Trypanosoma brucei Tb927.1.860 (transmembrane protein, putative)

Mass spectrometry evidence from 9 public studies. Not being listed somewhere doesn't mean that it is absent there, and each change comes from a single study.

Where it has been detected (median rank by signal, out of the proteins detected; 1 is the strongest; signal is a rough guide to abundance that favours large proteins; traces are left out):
• bloodstream form | rank 1400 of 3900 (1 study)
• cultured cells | rank 1400 of 3500 (7 studies, 830 to 1800)
• bloodstream-form parasites (Trypanosoma brucei brucei with Mus musculus) | rank 2100 of 5300 (1 study)

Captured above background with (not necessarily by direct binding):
• streptavidin pull-downs from Trypanosoma brucei bloodstream forms | CARP3-BirA* proximity labelling vs control | quantified only in CARP3-BirA* (n=3)